## Sus scrofa VPS33B (Vacuolar protein sorting-associated protein 33B)

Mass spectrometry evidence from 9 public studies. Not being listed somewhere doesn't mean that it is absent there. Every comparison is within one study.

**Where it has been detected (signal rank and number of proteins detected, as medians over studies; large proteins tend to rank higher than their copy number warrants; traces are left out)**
pituitary gland [#1300 of 6400 (1 study)]
caudate nucleus [#1800 of 5100 (1 study)]
cerebral cortex [#1700 of 4600 (1 study)]
endometrium [#2400 of 5100 (1 study)]
stomach pylorus [#1900 of 3000 (1 study)]
pancreas [#2900 of 6500 (2 studies, 2800 to 3100)]
kidney [#2300 of 3300 (1 study)]
anterior pituitary cells [#3200 of 6400 (1 study)]
pancreatic ductal organoids [#4200 of 8300 (1 study)]